== Insulin-like growth factor-binding protein 2 (IGFBP2) in Bos taurus ==

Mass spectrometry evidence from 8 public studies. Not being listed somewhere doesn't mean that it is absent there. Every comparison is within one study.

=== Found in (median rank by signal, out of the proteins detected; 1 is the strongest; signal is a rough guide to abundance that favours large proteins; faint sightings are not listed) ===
blood serum	rank 190 of 400 (1 study)
vitreous humor	rank 450 of 1200 (1 study)
endometrial epithelial cells	rank 660 of 1700 (1 study)
MDBK cells	rank 1900 of 3100 (1 study)
anterior pituitary	rank 2100 of 3800 (1 study)
kidney	rank 3400 of 5200 (1 study)

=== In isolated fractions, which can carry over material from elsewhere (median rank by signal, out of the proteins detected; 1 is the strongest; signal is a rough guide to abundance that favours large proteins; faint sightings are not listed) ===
fetal bovine serum, small extracellular vesicles	rank 160 of 800 (1 study)
blood serum, filter-retained particles	rank 270 of 1100 (1 study)

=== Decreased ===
heat inactivation after EV depletion vs no heat inactivation, in small extracellular vesicles isolated by ultracentrifugation from foetal bovine serum: 3.2× (n=3)
heat inactivation after EV depletion vs heat inactivation before EV depletion, in small extracellular vesicles isolated by ultracentrifugation from foetal bovine serum: 3.5× (n=3)